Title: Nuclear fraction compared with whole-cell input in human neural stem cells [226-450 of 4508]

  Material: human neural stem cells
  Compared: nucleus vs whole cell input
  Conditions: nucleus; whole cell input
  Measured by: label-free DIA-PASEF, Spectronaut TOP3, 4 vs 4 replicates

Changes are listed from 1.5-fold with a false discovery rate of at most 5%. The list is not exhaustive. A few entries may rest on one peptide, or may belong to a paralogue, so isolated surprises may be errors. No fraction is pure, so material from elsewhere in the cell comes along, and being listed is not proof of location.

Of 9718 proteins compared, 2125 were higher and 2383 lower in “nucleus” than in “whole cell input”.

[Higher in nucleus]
gene	accession	name	fold	same_direction_in
SAFB	Q15424	Scaffold attachment factor B1	7.7×	4/4
BANF1	O75531	Barrier-to-autointegration factor	7.7×	4/4
UTP4	Q969X6	U3 small nucleolar RNA-associated protein 4 homolog	7.6×	4/4
NOLC1	Q14978	Nucleolar and coiled-body phosphoprotein 1	7.6×	4/4
ING4	Q9UNL4	Inhibitor of growth protein 4	7.6×	4/4
ANKS6	Q68DC2	Ankyrin repeat and SAM domain-containing protein 6	7.5×	2/2
PRDM2	Q13029	PR domain zinc finger protein 2	7.4×	4/4
SAP18	O00422	Histone deacetylase complex subunit SAP18	7.4×	4/4
PNN	Q9H307	Pinin	7.3×	4/4
YTHDC1	Q96MU7	YTH domain-containing protein 1	7.3×	4/4
CREB1	P16220	Cyclic AMP-responsive element-binding protein 1	7.2×	4/4
ATRX	P46100	Transcriptional regulator ATRX	7×	4/4
TPX2	Q9ULW0	Targeting protein for Xklp2	6.9×	4/4
HNRNPC	P07910	Heterogeneous nuclear ribonucleoproteins C1/C2	6.8×	4/4
BRD2	P25440	Bromodomain-containing protein 2	6.8×	4/4
HMGXB4	Q9UGU5	HMG domain-containing protein 4	6.8×	4/4
MPHOSPH8	Q99549	M-phase phosphoprotein 8	6.7×	4/4
PHF20	Q9BVI0	PHD finger protein 20	6.7×	4/4
ARID1A	O14497	AT-rich interactive domain-containing protein 1A	6.6×	4/4
CBX5	P45973	Chromobox protein homolog 5	6.6×	4/4
KDM2A	Q9Y2K7	Lysine-specific demethylase 2A	6.5×	4/4
VRK3	Q8IV63	Serine/threonine-protein kinase VRK3	6.4×	4/4
MKI67	P46013	Proliferation marker protein Ki-67	6.4×	4/4
SMARCD3	Q6STE5	SWI/SNF-related matrix-associated actin-dependent regulator of chromatin subfamily D member 3	6.4×	4/4
MRGBP	Q9NV56	MRG/MORF4L-binding protein	6.4×	4/4
RNPS1	Q15287	RNA-binding protein with serine-rich domain 1	6.4×	4/4
DNTTIP2	Q5QJE6	Deoxynucleotidyltransferase terminal-interacting protein 2	6.4×	4/4
NIPBL	Q6KC79	Nipped-B-like protein	6.4×	4/4
CMAS	Q8NFW8	N-acylneuraminate cytidylyltransferase	6.3×	4/4
FGF13	Q92913	Fibroblast growth factor 13	6.3×	4/4
RIF1	Q5UIP0	Telomere-associated protein RIF1	6.3×	4/4
RBMXL1	Q96E39	RNA binding motif protein, X-linked-like-1	6.2×	4/4
CGN	Q9P2M7	Cingulin	6.2×	4/4
AP4B1	Q9Y6B7	AP-4 complex subunit beta-1	6.2×	4/4
TRA2A	Q13595	Transformer-2 protein homolog alpha	6.2×	4/4
ZMYND8	Q9ULU4	MYND-type zinc finger-containing chromatin reader ZMYND8	6.2×	4/4
ARID1B	Q8NFD5	AT-rich interactive domain-containing protein 1B	6.1×	4/4
ZNHIT1	O43257	Zinc finger HIT domain-containing protein 1	6.1×	4/4
NAA40	Q86UY6	N-alpha-acetyltransferase 40	6.1×	4/4
CHD2	O14647	Chromodomain-helicase-DNA-binding protein 2	6.1×	4/4
ZNF182	P17025	Zinc finger protein 182	6.1×	4/4
SRSF10	O75494	Serine/arginine-rich splicing factor 10	6×	4/4
ADARB1	P78563	Double-stranded RNA-specific editase 1	6×	4/4
RLF	Q13129	Zinc finger protein Rlf	6×	4/4
TTC14	Q96N46	Tetratricopeptide repeat protein 14	6×	4/4
H4C1	P62805	Histone H4	6×	4/4
TASOR2	Q5VWN6	Protein TASOR 2	6×	4/4
PCGF1	Q9BSM1	Polycomb group RING finger protein 1	6×	4/4
WDR75	Q8IWA0	WD repeat-containing protein 75	6×	4/4
MSL2	Q9HCI7	E3 ubiquitin-protein ligase MSL2	5.9×	4/4
MPND	Q8N594	MPN domain-containing protein	5.9×	4/4
HIRA	P54198	Protein HIRA	5.9×	4/4
RBMX	P38159	RNA-binding motif protein, X chromosome	5.9×	4/4
HDGFL2	Q7Z4V5	Hepatoma-derived growth factor-related protein 2	5.9×	4/4
PRDM10	Q9NQV6	PR domain zinc finger protein 10	5.9×	4/4
RRP9	O43818	U3 small nucleolar RNA-interacting protein 2	5.9×	4/4
ZNF646	O15015	Zinc finger protein 646	5.9×	4/4
INO80	Q9ULG1	Chromatin-remodeling ATPase INO80	5.9×	4/4
KHDRBS2	Q5VWX1	KH domain-containing, RNA-binding, signal transduction-associated protein 2	5.8×	4/4
HNRNPL	P14866	Heterogeneous nuclear ribonucleoprotein L	5.8×	4/4
HNRNPA3	P51991	Heterogeneous nuclear ribonucleoprotein A3	5.8×	4/4
C5orf24	Q7Z6I8	UPF0461 protein C5orf24	5.7×	4/4
RBPJ	Q06330	Recombining binding protein suppressor of hairless	5.7×	4/4
ATAD2B	Q9ULI0	ATPase family AAA domain-containing protein 2B	5.7×	4/4
ZBTB2	Q8N680	Zinc finger and BTB domain-containing protein 2	5.7×	4/4
PBRM1	Q86U86	Protein polybromo-1	5.6×	4/4
BEND5	Q7L4P6	BEN domain-containing protein 5	5.6×	4/4
HMGN5	P82970	High mobility group nucleosome-binding domain-containing protein 5	5.6×	4/4
WDR36	Q8NI36	WD repeat-containing protein 36	5.6×	4/4
MIS18BP1	Q6P0N0	Mis18-binding protein 1	5.6×	4/4
TRA2B	P62995	Transformer-2 protein homolog beta	5.6×	4/4
HNRNPDL	O14979	Heterogeneous nuclear ribonucleoprotein D-like	5.5×	4/4
SREK1	Q8WXA9	Splicing regulatory glutamine/lysine-rich protein 1	5.5×	4/4
ZNF592	Q92610	Zinc finger protein 592	5.5×	4/4
ITPRID2	P28290	Protein ITPRID2	5.5×	4/4
SMARCD1	Q96GM5	SWI/SNF-related matrix-associated actin-dependent regulator of chromatin subfamily D member 1	5.5×	4/4
ZNF280D	Q6N043	Zinc finger protein 280D	5.5×	4/4
GATAD2A	Q86YP4	Transcriptional repressor p66-alpha	5.5×	4/4
DMAP1	Q9NPF5	DNA methyltransferase 1-associated protein 1	5.5×	4/4
ZEB1	P37275	Zinc finger E-box-binding homeobox 1	5.4×	4/4
KDM6B	O15054	Lysine-specific demethylase 6B	5.4×	4/4
RAD51AP1	Q96B01	RAD51-associated protein 1	5.4×	4/4
HNRNPR	O43390	Heterogeneous nuclear ribonucleoprotein R	5.4×	4/4
UTP15	Q8TED0	U3 small nucleolar RNA-associated protein 15 homolog	5.4×	4/4
USP48	Q86UV5	Ubiquitin carboxyl-terminal hydrolase 48	5.4×	4/4
DEK	P35659	Protein DEK	5.4×	4/4
BIRC5	O15392	Baculoviral IAP repeat-containing protein 5	5.3×	4/4
BANP	Q8N9N5	Protein BANP	5.3×	4/4
LRWD1	Q9UFC0	Leucine-rich repeat and WD repeat-containing protein 1	5.3×	4/4
SS18L1	O75177	Calcium-responsive transactivator	5.3×	4/4
PHF1	O43189	PHD finger protein 1	5.3×	4/4
ACTR6	Q9GZN1	Actin-related protein 6	5.3×	4/4
WDR3	Q9UNX4	WD repeat-containing protein 3	5.3×	4/4
SMARCD2	Q92925	SWI/SNF-related matrix-associated actin-dependent regulator of chromatin subfamily D member 2	5.2×	4/4
RREB1	Q92766	Ras-responsive element-binding protein 1	5.2×	4/4
UBP1	Q9NZI7	Upstream-binding protein 1	5.2×	4/4
TBL3	Q12788	Transducin beta-like protein 3	5.2×	4/4
MEAF6	Q9HAF1	Chromatin modification-related protein MEAF6	5.2×	4/4
LCOR	Q96JN0	Ligand-dependent corepressor	5.2×	4/4
MORF4L1	Q9UBU8	Mortality factor 4-like protein 1	5.2×	4/4
SLTM	Q9NWH9	SAFB-like transcription modulator	5.1×	4/4
POGZ	Q7Z3K3	Pogo transposable element with ZNF domain	5.1×	4/4
CC2D1A	Q6P1N0	Coiled-coil and C2 domain-containing protein 1A	5.1×	4/4
MSL1	Q68DK7	Male-specific lethal 1 homolog	5.1×	4/4
SALL1	Q9NSC2	Sal-like protein 1	5.1×	4/4
MGA	Q8IWI9	MAX gene-associated protein	5.1×	4/4

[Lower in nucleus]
symbol	accession	name	fold	same_direction_in
TUFM	P49411	Elongation factor Tu, mitochondrial	4.3×	4/4
ALDH4A1	P30038	Delta-1-pyrroline-5-carboxylate dehydrogenase, mitochondrial	4.3×	4/4
LGSN	Q5TDP6	Lengsin	4.2×	4/4
AKR7A2	O43488	Aflatoxin B1 aldehyde reductase member 2	4.2×	4/4
ARFGEF1	Q9Y6D6	Brefeldin A-inhibited guanine nucleotide-exchange protein 1	4.2×	4/4
RUFY1	Q96T51	RUN and FYVE domain-containing protein 1	4.2×	4/4
NIT2	Q9NQR4	Omega-amidase NIT2	4.2×	4/4
TBPL1	P62380	TATA box-binding protein-like 1	4.2×	4/4
ATG4B	Q9Y4P1	Cysteine protease ATG4B	4.2×	4/4
DNPEP	Q9ULA0	Aspartyl aminopeptidase	4.2×	4/4
GCLC	P48506	Glutamate--cysteine ligase catalytic subunit	4.2×	4/4
DNPH1	O43598	5-hydroxymethyl-dUMP N-hydrolase	4.1×	4/4
FAM114A2	Q9NRY5	Protein FAM114A2	4.1×	4/4
BCAT2	O15382	Branched-chain-amino-acid aminotransferase, mitochondrial	4.1×	4/4
TCEAL5	Q5H9L2	Transcription elongation factor A protein-like 5	4.1×	4/4
CSE1L	P55060	Exportin-2	4.1×	4/4
CDC37	Q16543	Hsp90 co-chaperone Cdc37	4.1×	4/4
GALNT10	Q86SR1	Polypeptide N-acetylgalactosaminyltransferase 10	4.1×	4/4
PSPH	P78330	Phosphoserine phosphatase	4.1×	4/4
ACADM	P11310	Medium-chain specific acyl-CoA dehydrogenase, mitochondrial	4.1×	4/4
TBC1D13	Q9NVG8	TBC1 domain family member 13	4.1×	4/4
PMM2	O15305	Phosphomannomutase 2	4.1×	4/4
ARHGDIA	P52565	Rho GDP-dissociation inhibitor 1	4.1×	4/4
PPA1	Q15181	Inorganic pyrophosphatase	4.1×	4/4
PSMB6	P28072	Proteasome subunit beta type-6	4.1×	4/4
BDH2	Q9BUT1	Dehydrogenase/reductase SDR family member 6	4.1×	4/4
KYAT3	Q6YP21	Kynurenine--oxoglutarate transaminase 3	4.1×	4/4
AK1	P00568	Adenylate kinase isoenzyme 1	4.1×	4/4
GLRX3	O76003	Glutaredoxin-3	4.1×	4/4
SUCLG2	Q96I99	Succinate--CoA ligase [GDP-forming] subunit beta, mitochondrial	4.1×	4/4
THUMPD1	Q9NXG2	THUMP domain-containing protein 1	4×	4/4
C5orf22	Q49AR2	UPF0489 protein C5orf22	4×	4/4
TELO2	Q9Y4R8	Telomere length regulation protein TEL2 homolog	4×	4/4
AHCY	P23526	Adenosylhomocysteinase	4×	4/4
LAGE3	Q14657	EKC/KEOPS complex subunit LAGE3	4×	3/3
DHFR	P00374	Dihydrofolate reductase	4×	4/4
MTOR	P42345	Serine/threonine-protein kinase mTOR	4×	4/4
GGCT	O75223	Gamma-glutamylcyclotransferase	4×	4/4
MIF	P14174	Macrophage migration inhibitory factor	4×	4/4
LDAH	Q9H6V9	Lipid droplet-associated hydrolase	4×	4/4
CPT2	P23786	Carnitine O-palmitoyltransferase 2, mitochondrial	4×	4/4
HDDC2	Q7Z4H3	5'-deoxynucleotidase HDDC2	4×	4/4
GFPT1	Q06210	Glutamine--fructose-6-phosphate aminotransferase [isomerizing] 1	4×	4/4
PBK	Q96KB5	Lymphokine-activated killer T-cell-originated protein kinase	4×	4/4
SAE1	Q9UBE0	SUMO-activating enzyme subunit 1	4×	4/4
UBA2	Q9UBT2	SUMO-activating enzyme subunit 2	4×	4/4
SUCLA2	Q9P2R7	Succinate--CoA ligase [ADP-forming] subunit beta, mitochondrial	4×	4/4
UROD	P06132	Uroporphyrinogen decarboxylase	4×	4/4
STIP1	P31948	Stress-induced-phosphoprotein 1	3.9×	4/4
EEF1AKMT2	Q5JPI9	EEF1A lysine methyltransferase 2	3.9×	4/4
IDH2	P48735	Isocitrate dehydrogenase [NADP], mitochondrial	3.9×	4/4
GCN1	Q92616	Stalled ribosome sensor GCN1	3.9×	4/4
ANKRD40	Q6AI12	Ankyrin repeat domain-containing protein 40	3.9×	4/4
TTC38	Q5R3I4	Tetratricopeptide repeat protein 38	3.9×	4/4
PGP	A6NDG6	Glycerol-3-phosphate phosphatase	3.9×	4/4
GSTO1	P78417	Glutathione S-transferase omega-1	3.9×	4/4
GCA	P28676	Grancalcin	3.9×	4/4
TALDO1	P37837	Transaldolase	3.9×	4/4
TRAP1	Q12931	Heat shock protein 75 kDa, mitochondrial	3.9×	4/4
SMAP	O00193	Small acidic protein	3.9×	4/4
IDH1	O75874	Isocitrate dehydrogenase [NADP] cytoplasmic	3.9×	4/4
SUGT1	Q9Y2Z0	Protein SGT1 homolog	3.9×	4/4
MVD	P53602	Diphosphomevalonate decarboxylase	3.9×	4/4
GLS	O94925	Glutaminase kidney isoform, mitochondrial	3.9×	4/4
SGTB	Q96EQ0	Small glutamine-rich tetratricopeptide repeat-containing protein beta	3.9×	4/4
HIBADH	P31937	3-hydroxyisobutyrate dehydrogenase, mitochondrial	3.9×	4/4
COG3	Q96JB2	Conserved oligomeric Golgi complex subunit 3	3.9×	4/4
SNX2	O60749	Sorting nexin-2	3.9×	4/4
NUDT5	Q9UKK9	ADP-sugar pyrophosphatase	3.9×	4/4
QPRT	Q15274	Nicotinate-nucleotide pyrophosphorylase [carboxylating]	3.9×	4/4
UBE2O	Q9C0C9	(E3-independent) E2 ubiquitin-conjugating enzyme	3.9×	4/4
PAPSS1	O43252	Bifunctional 3'-phosphoadenosine 5'-phosphosulfate synthase 1	3.9×	4/4
TPI1	P60174	Triosephosphate isomerase	3.9×	4/4
CPS1	P31327	Carbamoyl-phosphate synthase [ammonia], mitochondrial	3.9×	4/4
FKBP15	Q5T1M5	FK506-binding protein 15	3.8×	4/4
ALDH7A1	P49419	Alpha-aminoadipic semialdehyde dehydrogenase	3.8×	4/4
SEC31A	O94979	Protein transport protein Sec31A	3.8×	4/4
AASS	Q9UDR5	Alpha-aminoadipic semialdehyde synthase, mitochondrial	3.8×	4/4
ETFB	P38117	Electron transfer flavoprotein subunit beta	3.8×	4/4
PFAS	O15067	Phosphoribosylformylglycinamidine synthase	3.8×	4/4
USO1	O60763	General vesicular transport factor p115	3.8×	4/4
COG5	Q9UP83	Conserved oligomeric Golgi complex subunit 5	3.8×	4/4
PC	P11498	Pyruvate carboxylase, mitochondrial	3.8×	4/4
PRPSAP1	Q14558	Phosphoribosyl pyrophosphate synthase-associated protein 1	3.8×	4/4
GALT	P07902	Galactose-1-phosphate uridylyltransferase	3.8×	4/4
OGA	O60502	Protein O-GlcNAcase	3.8×	4/4
PRDX1	Q06830	Peroxiredoxin-1	3.8×	4/4
ARFIP1	P53367	Arfaptin-1	3.8×	4/4
ECPAS	Q5VYK3	Proteasome adapter and scaffold protein ECM29	3.8×	4/4
GPX1	P07203	Glutathione peroxidase 1	3.8×	4/4
ERAP1	Q9NZ08	Endoplasmic reticulum aminopeptidase 1	3.8×	4/4
TTLL12	Q14166	Tubulin--tyrosine ligase-like protein 12	3.8×	4/4
PGM2	Q96G03	Phosphopentomutase	3.8×	4/4
MINPP1	Q9UNW1	Multiple inositol polyphosphate phosphatase 1	3.8×	4/4
DHTKD1	Q96HY7	2-oxoadipate dehydrogenase complex component E1	3.8×	4/4
SYAP1	Q96A49	Synapse-associated protein 1	3.8×	4/4
GAA	P10253	Lysosomal alpha-glucosidase	3.8×	4/4
PPA2	Q9H2U2	Inorganic pyrophosphatase 2, mitochondrial	3.8×	4/4
ZBTB25	P24278	Zinc finger and BTB domain-containing protein 25	3.8×	4/4
NUDT4	Q9NZJ9	Diphosphoinositol polyphosphate phosphohydrolase 2	3.8×	3/3
HEBP1	Q9NRV9	Heme-binding protein 1	3.8×	4/4
OAT	P04181	Ornithine aminotransferase, mitochondrial	3.8×	4/4
DPP3	Q9NY33	Dipeptidyl peptidase 3	3.8×	4/4
REXO2	Q9Y3B8	Oligoribonuclease, mitochondrial	3.7×	4/4
ADH5	P11766	Alcohol dehydrogenase class-3	3.7×	4/4
PSMD7	P51665	26S proteasome non-ATPase regulatory subunit 7	3.7×	4/4

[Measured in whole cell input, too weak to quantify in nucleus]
gene	accession	protein	replicates_detected
BORCS8	Q96FH0	BLOC-1-related complex subunit 8	4/4
MORN1	Q5T089	MORN repeat-containing protein 1	4/4
DNAJC12	Q9UKB3	DnaJ homolog subfamily C member 12	4/4
FAM216A	Q8WUB2	Protein FAM216A	4/4
PIK3AP1	Q6ZUJ8	Phosphoinositide 3-kinase adapter protein 1	4/4
EPAS1	Q99814	Endothelial PAS domain-containing protein 1	4/4
PHACTR1	Q9C0D0	Phosphatase and actin regulator 1	4/4
TNFAIP3	P21580	Tumor necrosis factor alpha-induced protein 3	4/4
ZNF490	Q9ULM2	Zinc finger protein 490	4/4
MDM2	Q00987	E3 ubiquitin-protein ligase Mdm2	4/4
AMPD3	Q01432	AMP deaminase 3	4/4
ARHGAP6	O43182	Rho GTPase-activating protein 6	4/4
DENND1B	Q6P3S1	DENN domain-containing protein 1B	4/4